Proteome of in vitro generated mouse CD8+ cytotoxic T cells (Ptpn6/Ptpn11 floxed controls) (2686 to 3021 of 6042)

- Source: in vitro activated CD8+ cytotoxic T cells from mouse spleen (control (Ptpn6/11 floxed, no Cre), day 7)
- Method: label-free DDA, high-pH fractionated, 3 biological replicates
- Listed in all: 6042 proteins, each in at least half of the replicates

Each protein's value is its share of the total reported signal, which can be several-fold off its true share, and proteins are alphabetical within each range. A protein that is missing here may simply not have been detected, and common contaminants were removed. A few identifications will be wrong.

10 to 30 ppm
gene	name
Aaas	Aladin
Abcc1	Multidrug resistance-associated protein 1
Abcf3	ATP-binding cassette sub-family F member 3
Abt1	Activator of basal transcription 1
Acadm	Medium-chain specific acyl-CoA dehydrogenase, mitochondrial
Acadsb	Short/branched chain specific acyl-CoA dehydrogenase, mitochondrial
Acot9/Acot10	Acyl-coenzyme A thioesterase 9, mitochondrial
Acsl1	Long-chain-fatty-acid--CoA ligase 1
Actn1	Alpha-actinin-1
Actr1b	Beta-centractin
Adar	Double-stranded RNA-specific adenosine deaminase
Adgre5	Adhesion G protein-coupled receptor E5
Ado	2-aminoethanethiol dioxygenase
Agk	Acylglycerol kinase, mitochondrial
Ahcyl2	Putative adenosylhomocysteinase 3
Akr7a2	Aflatoxin B1 aldehyde reductase member 2
Amfr	E3 ubiquitin-protein ligase AMFR
Ankhd1	Ankyrin repeat and KH domain containing 1
Ankrd52	Serine/threonine-protein phosphatase 6 regulatory ankyrin repeat subunit C
Apool	MICOS complex subunit Mic27
Arfgef2	Brefeldin A-inhibited guanine nucleotide-exchange protein 2
Arl1	ADP-ribosylation factor-like protein 1
Asf1b	Histone chaperone ASF1B
Ash2l	Set1/Ash2 histone methyltransferase complex subunit ASH2
Aspscr1	Tether containing UBX domain for GLUT4
Atf7ip	Activating transcription factor 7-interacting protein 1
Atg7	Ubiquitin-like modifier-activating enzyme ATG7
Atp5if1	ATPase inhibitor, mitochondrial
Atp6v1d	V-type proton ATPase subunit D
Babam1	BRISC and BRCA1-A complex member 1
Babam2	BRISC and BRCA1-A complex member 2
Bid	BH3-interacting domain death agonist
Bnip1	Vesicle transport protein SEC20
Bod1l	Biorientation of chromosomes in cell division protein 1-like 1
Bub1b	Mitotic checkpoint serine/threonine-protein kinase BUB1 beta
Ccdc22	Coiled-coil domain-containing protein 22
Ccdc25	Coiled-coil domain-containing protein 25
Ccdc50	Coiled-coil domain-containing protein 50
Ccdc6	Coiled-coil domain-containing protein 6
Ccdc93	Coiled-coil domain-containing protein 93
Ccnh	Cyclin-H
Cdc123	Translation initiation factor eIF2 assembly protein
Cdc16	Cell division cycle protein 16 homolog
Cdkn2a	Tumor suppressor ARF
Cenpe	Centromere-associated protein E
Cetn2	Centrin-2
Cfap20	Cilia- and flagella-associated protein 20
Chchd4	Mitochondrial intermembrane space import and assembly protein 40
Chd8	Chromodomain-helicase-DNA-binding protein 8
Chmp3	Charged multivesicular body protein 3
Churc1	Protein Churchill
Cmss1	Protein CMSS1
Cmtm6	CKLF-like MARVEL transmembrane domain-containing protein 6
Cnot2	CCR4-NOT transcription complex subunit 2
Cnot8	CCR4-NOT transcription complex subunit 8
Coasy	Bifunctional coenzyme A synthase
Cobll1	Cordon-bleu protein-like 1
Comt	Catechol O-methyltransferase
Cox7c	Cytochrome c oxidase subunit 7C, mitochondrial
Cpsf4	Cleavage and polyadenylation specificity factor subunit 4
Cpsf7	Cleavage and polyadenylation specificity factor subunit 7
Ctu2	Cytoplasmic tRNA 2-thiolation protein 2
Cwc15	Spliceosome-associated protein CWC15 homolog
Cyp20a1	Cytochrome P450 20A1
Cyth4	Cytohesin-4
Dbr1	Lariat debranching enzyme
Dcun1d1	DCN1-like protein 1
Dda1	DET1- and DDB1-associated protein 1
Ddrgk1	DDRGK domain-containing protein 1
Ddx31	ATP-dependent DNA helicase DDX31
Ddx49	Probable ATP-dependent RNA helicase DDX49
Ddx50	ATP-dependent RNA helicase DDX50
Decr1	2,4-dienoyl-CoA reductase [(3E)-enoyl-CoA-producing], mitochondrial
Dennd2d	DENN domain-containing protein 2D
Dennd4a	DENN domain containing 4A
Dgka	Diacylglycerol kinase alpha
Dglucy	D-glutamate cyclase, mitochondrial
Dhcr24	Delta(24)-sterol reductase
Dhrs4	Dehydrogenase/reductase SDR family member 4
Dip2b	Disco-interacting protein 2 homolog B
Dlg1	Disks large homolog 1
Dnaaf10	Dynein axonemal assembly factor 10
Dnaja3	DnaJ homolog subfamily A member 3, mitochondrial
Dnajc1	DnaJ homolog subfamily C member 1
Dpm1	Dolichol-phosphate mannosyltransferase subunit 1
Dstn	Destrin
E2f4	Transcription factor E2F4
Eif2ak2	Interferon-induced, double-stranded RNA-activated protein kinase
Ell	RNA polymerase II elongation factor ELL
Elovl1	Very long chain fatty acid elongase 1
Emc10	ER membrane protein complex subunit 10
Emc3	ER membrane protein complex subunit 3
Epb41	Protein 4.1
Epsti1	Epithelial-stromal interaction protein 1
Erbin	Erbin
Erlin2	Erlin-2
Esf1	ESF1 homolog
Ethe1	Persulfide dioxygenase ETHE1, mitochondrial
Exoc1	Exocyst complex component 1
Exoc2	Exocyst complex component 2
Faim	Fas apoptotic inhibitory molecule 1
Fam193b	Protein FAM193B
Fcho1	F-BAR domain only protein 1
Fgl2	Fibroleukin
Focad	Focadhesin
Fosl2	Fos-related antigen 2
Frmd8	FERM domain-containing protein 8
Fundc2	FUN14 domain-containing protein 2
Fxyd5	FXYD domain-containing ion transport regulator 5
Gadd45gip1	Large ribosomal subunit protein mL64
Gbp5	Guanylate-binding protein 5
Ggct	Gamma-glutamylcyclotransferase
Gimap3	GTPase IMAP family member 3
Git1	ARF GTPase-activating protein GIT1
Glb1	Beta-galactosidase
Gng5	Guanine nucleotide-binding protein G(I)/G(S)/G(O) subunit gamma-5
Gnl1	Guanine nucleotide-binding protein-like 1
Gphn	Gephyrin
Gpkow	G-patch domain and KOW motifs-containing protein
Gprin3	G protein-regulated inducer of neurite outgrowth 3
Grk6	G protein-coupled receptor kinase 6
Gsdmd	Gasdermin-D
H2bc26/H2bu2	Histone H2B type 3-B
Hddc2	5'-deoxynucleotidase HDDC2
Helz2	3'-5' exoribonuclease HELZ2
Hexim1	Protein HEXIM1
Hint2	Adenosine 5'-monophosphoramidase HINT2
Hnrnph3	Heterogeneous nuclear ribonucleoprotein H3
Htatip2	Protein HTATIP2
Htt	Huntingtin
Hypk	Huntingtin-interacting protein K
Ifi30	Gamma-interferon-inducible lysosomal thiol reductase
Imp3	U3 small nucleolar ribonucleoprotein protein IMP3
Ints12	Integrator complex subunit 12
Ints6	Integrator complex subunit 6
Ints9	Integrator complex subunit 9
Irak4	Interleukin-1 receptor-associated kinase 4
Irf3	Interferon regulatory factor 3
Isg20l2	Interferon-stimulated 20 kDa exonuclease-like 2
Isy1	Pre-mRNA-splicing factor ISY1 homolog
Itgav	Integrin alpha-V
Itk	Tyrosine-protein kinase ITK/TSK
Ivd	Isovaleryl-CoA dehydrogenase, mitochondrial
Jak3	Tyrosine-protein kinase JAK3
Kat7	Histone acetyltransferase KAT7
Kdm5c	Lysine-specific demethylase 5C
Lag3	Lymphocyte activation gene 3 protein
Lamp2	Lysosome-associated membrane glycoprotein 2
Lamtor1	Ragulator complex protein LAMTOR1
Lat	Linker for activation of T-cells family member 1
Lcmt1	Leucine carboxyl methyltransferase 1
Lemd3	Inner nuclear membrane protein Man1
Lig3	DNA ligase 3
Limd2	LIM domain-containing protein 2
Llph	Protein LLP homolog
Lmf2	Lipase maturation factor 2
Lpcat3	Lysophospholipid acyltransferase 5
Lpp	Lipoma-preferred partner homolog
Madd	MAP kinase-activating death domain protein
Malt1	Mucosa-associated lymphoid tissue lymphoma translocation protein 1 homolog
Mapk3	Mitogen-activated protein kinase 3
Marcks	Myristoylated alanine-rich C-kinase substrate
Mbd3	Methyl-CpG-binding domain protein 3
Mdp1	Magnesium-dependent phosphatase 1
Med4	Mediator of RNA polymerase II transcription subunit 4
Mepce	7SK snRNA methylphosphate capping enzyme
Mettl1	tRNA (guanine-N(7)-)-methyltransferase
Mgat2	Alpha-1,6-mannosyl-glycoprotein 2-beta-N-acetylglucosaminyltransferase
Mon2	Protein MON2 homolog
Mrpl16	Large ribosomal subunit protein uL16m
Mrpl2	Large ribosomal subunit protein uL2m
Mrpl22	Large ribosomal subunit protein uL22m
Mrpl24	Large ribosomal subunit protein uL24m
Mrpl28	Large ribosomal subunit protein bL28m
Mrpl39	Large ribosomal subunit protein mL39
Mrpl41	Large ribosomal subunit protein mL41
Mrpl49	Large ribosomal subunit protein mL49
Mrps2	Small ribosomal subunit protein uS2m
Mrps26	Small ribosomal subunit protein mS26
Mt3	Metallothionein-3
Mtx1	Metaxin-1
Naa35	N-alpha-acetyltransferase 35, NatC auxiliary subunit
Naa40	N-alpha-acetyltransferase 40
Naxd	ATP-dependent (S)-NAD(P)H-hydrate dehydratase
Ncdn	Neurochondrin
Nck1	SH2/SH3 adapter protein Nck1
Ncor1	Nuclear receptor corepressor 1
Ndrg1	Protein NDRG1
Ndrg3	Protein NDRG3
Ndufb5	NADH dehydrogenase [ubiquinone] 1 beta subcomplex subunit 5, mitochondrial
Ndufb6	NADH dehydrogenase [ubiquinone] 1 beta subcomplex subunit 6
Ndufs5	NADH dehydrogenase [ubiquinone] iron-sulfur protein 5
Ndufs7	NADH dehydrogenase [ubiquinone] iron-sulfur protein 7, mitochondrial
Nedd1	Protein NEDD1
Nek9	Serine/threonine-protein kinase Nek9
Nfil3	Nuclear factor interleukin-3-regulated protein
Nol9	Polynucleotide 5'-hydroxyl-kinase NOL9
Notch1	Neurogenic locus notch homolog protein 1
Npepl1	Probable aminopeptidase NPEPL1
Nsd3	Histone-lysine N-methyltransferase NSD3
Ntmt1	N-terminal Xaa-Pro-Lys N-methyltransferase 1
Nudt2	Bis(5'-nucleosyl)-tetraphosphatase [asymmetrical]
Orc4	Origin recognition complex subunit 4
Otulin	Ubiquitin thioesterase otulin
Pals2	Protein PALS2
Paox	Peroxisomal N(1)-acetyl-spermine/spermidine oxidase
Papss1	Bifunctional 3'-phosphoadenosine 5'-phosphosulfate synthase 1
Patl1	Protein PAT1 homolog 1
Pcm1	Pericentriolar material 1 protein
Pdcd2	Programmed cell death protein 2
Pdlim5	PDZ and LIM domain protein 5
Phip	PH-interacting protein
Pigt	GPI-anchor transamidase component PIGT
Pih1d1	PIH1 domain-containing protein 1
Pik3r4	Phosphoinositide 3-kinase regulatory subunit 4
Pitpnc1	Cytoplasmic phosphatidylinositol transfer protein 1
Plcl2	Inactive phospholipase C-like protein 2
Plek	Pleckstrin
Plekha2	Pleckstrin homology domain-containing family A member 2
Plp2	Proteolipid protein 2
Pmvk	Phosphomevalonate kinase
Poldip2	Polymerase delta-interacting protein 2
Pole4	DNA polymerase epsilon subunit 4
Pom121	Nuclear envelope pore membrane protein POM 121
Ppfia1	Ppfia1 protein
Ppp2r5c	Serine/threonine-protein phosphatase 2A 56 kDa regulatory subunit gamma isoform
Preb	Guanine nucleotide-exchange factor SEC12
Prkaa1	5'-AMP-activated protein kinase catalytic subunit alpha-1
Prkag1	5'-AMP-activated protein kinase subunit gamma-1
Prkcd	Protein kinase C delta type
Prmt7	Protein arginine N-methyltransferase 7
Prpf38b	Pre-mRNA-splicing factor 38B
Prrc1	Protein PRRC1
Psmd10	26S proteasome non-ATPase regulatory subunit 10
Psme3ip1	PSME3-interacting protein
Ptms	Parathymosin
Ptpn9	Tyrosine-protein phosphatase non-receptor type 9
Ptpre	Receptor-type tyrosine-protein phosphatase epsilon
Pus10	tRNA pseudouridine synthase Pus10
Q3TQI7	Splicing factor C9orf78 homolog
Q8C5K5	Uncharacterized protein CXorf38 homolog
Rad51	DNA repair protein RAD51 homolog 1
Rasa2	Ras GTPase-activating protein 2
Rasa3	Ras GTPase-activating protein 3
Rbm4/Rbm4b	RNA-binding protein 4
Rcor1	REST corepressor 1
Recql	ATP-dependent DNA helicase Q1
Rfx1	MHC class II regulatory factor RFX1
Rgs14	Regulator of G-protein signaling 14
Rhot1	Mitochondrial Rho GTPase 1
Rnf2	E3 ubiquitin-protein ligase RING2
Rpap1	RNA polymerase II-associated protein 1
Rps19bp1	Active regulator of SIRT1
Rraga/Rragb	Ras-related GTP-binding protein A
Rrp8	Ribosomal RNA-processing protein 8
Rsl24d1	Probable ribosome biogenesis protein RLP24
Rtf2	Replication termination factor 2
Rwdd1	RWD domain-containing protein 1
Rwdd4	RWD domain-containing protein 4
Sbf1	Myotubularin-related protein 5
Scaf8	SR-related and CTD-associated factor 8
Scamp2	Secretory carrier-associated membrane protein 2
Scyl1	N-terminal kinase-like protein
Sec16a	Protein transport protein Sec16A
Sec24b	SEC24 homolog B, COPII coat complex component
Serf2	Small EDRK-rich factor 2
Setx	Probable helicase senataxin
Sh3glb1	Endophilin-B1
Shtn1	Shootin-1
Sirt7	NAD-dependent protein deacetylase sirtuin-7
Slc29a1	Equilibrative nucleoside transporter 1
Smc5	Structural maintenance of chromosomes protein 5
Smyd5	Protein-lysine N-trimethyltransferase SMYD5
Snap29	Synaptosomal-associated protein 29
Snip1	Smad nuclear-interacting protein 1
Snx9	Sorting nexin-9
Spc24	Kinetochore protein Spc24
Spcs1	Signal peptidase complex subunit 1
Srek1	Splicing regulatory glutamine/lysine-rich protein 1
Srgap2	SLIT-ROBO Rho GTPase-activating protein 2
Ssna1	Microtubule nucleation factor SSNA1
Stat2	Signal transducer and activator of transcription 2
Stat5b	Signal transducer and activator of transcription 5B
Stk38	Serine/threonine-protein kinase 38
Strn3	Striatin-3
Stx12	Syntaxin-12
Stx5	Syntaxin-5
Stx8	Syntaxin-8
Supt4h1b/Supt4h1a	Transcription elongation factor SPT4-B
Supv3l1	ATP-dependent RNA helicase SUPV3L1, mitochondrial
Svil	Supervillin
Syf2	Pre-mRNA-splicing factor SYF2
Tacc1	Transforming acidic coiled-coil-containing protein 1
Taf10	Transcription initiation factor TFIID subunit 10
Tbl1x	F-box-like/WD repeat-containing protein TBL1X
Tfam	Transcription factor A, mitochondrial
Tfdp1	Transcription factor Dp-1
Them6	Protein THEM6
Tigar	Fructose-2,6-bisphosphatase TIGAR
Tmem209	Transmembrane protein 209
Tmem30a	Cell cycle control protein 50A
Tnfaip8	Tumor necrosis factor alpha-induced protein 8
Tnpo2	Transportin-2
Toe1	Target of EGR1 protein 1
Tomm22	Mitochondrial import receptor subunit TOM22 homolog
Top3b	DNA topoisomerase 3-beta-1
Tra2a	Transformer-2 protein homolog alpha
Trafd1	TRAF-type zinc finger domain-containing protein 1
Trappc11	Trafficking protein particle complex subunit 11
Trappc12	Trafficking protein particle complex subunit 12
Trmt5	tRNA (guanine(37)-N(1))-methyltransferase
Tsc22d4	TSC22 domain family protein 4
Ttc39b	Tetratricopeptide repeat protein 39B
Tubgcp2	Gamma-tubulin complex component 2
Tubgcp3	Gamma-tubulin complex component 3
Tut7	Terminal uridylyltransferase 7
Txndc12	Thioredoxin domain-containing protein 12
Uba5	Ubiquitin-like modifier-activating enzyme 5
Ubqln4	Ubiquilin-4
Ubr7	Putative E3 ubiquitin-protein ligase UBR7
Urb2	URB2 ribosome biogenesis 2 homolog (S. cerevisiae)
Usp36	Ubiquitin carboxyl-terminal hydrolase 36
Utp25	U3 small nucleolar RNA-associated protein 25 homolog
Utrn	Utrophin
Vma22	Vacuolar ATPase assembly protein VMA22
Vti1b	Vesicle transport through interaction with t-SNAREs homolog 1B
Washc2	WASH complex subunit 2
Wbp2	WW domain-binding protein 2
Wdr55	WD repeat-containing protein 55
Wtap	Pre-mRNA-splicing regulator WTAP
Xdh	Xanthine dehydrogenase/oxidase
Ylpm1	YLP motif-containing protein 1
Zc3hc1	Zinc finger C3HC-type protein 1
Zfand6	AN1-type zinc finger protein 6
Znf706	Zinc finger protein 706
Zwilch	Protein zwilch homolog